== Zfp346 (Zinc finger protein 346) in Rattus norvegicus [A0A0G2K7Z1] ==

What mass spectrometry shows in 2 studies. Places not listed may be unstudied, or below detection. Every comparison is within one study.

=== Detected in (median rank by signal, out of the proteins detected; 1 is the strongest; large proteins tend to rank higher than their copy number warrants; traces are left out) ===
* INS-1E cells  #4200 of 10000 (1 study)
* heart primordium  #4900 of 7200 (1 study)

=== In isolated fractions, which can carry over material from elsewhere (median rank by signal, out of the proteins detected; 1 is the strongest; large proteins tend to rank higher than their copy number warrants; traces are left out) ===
* INS-1E cells, nucleus  #1900 of 9300 (1 study)
* INS-1E cells, membranes  #2700 of 9300 (1 study)

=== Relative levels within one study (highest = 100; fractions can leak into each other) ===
* fractions of INS-1E cells: nucleus 100, membranes 48, whole 25, cytoplasm 5

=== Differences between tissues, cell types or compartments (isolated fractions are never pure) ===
* cytoplasm vs total lysate, in Rattus norvegicus INS-1E cells: 6.2× lower (n=3)
* membrane fraction vs total lysate, in Rattus norvegicus INS-1E cells: 1.5× higher (n=3)
* nucleus vs total lysate, in Rattus norvegicus INS-1E cells: 3.7× higher (n=3)